# St5 – Protein St5 in Rattus norvegicus

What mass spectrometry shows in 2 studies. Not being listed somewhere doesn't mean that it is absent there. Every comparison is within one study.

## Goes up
* Tbx18 transduction vs GFP transduction [neonatal rat ventricular myocytes in culture]: 1.7× (n=5)

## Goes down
* 3 days of differentiation vs undifferentiated myoblasts [membrane-enriched fraction of rat L6 myoblast cell line differentiated into myotubes]: 1.3× (n=3)
* 7-day myotubes vs undifferentiated myoblasts [membrane-enriched fraction of rat L6 myoblast cell line differentiated into myotubes]: 1.6× (n=3)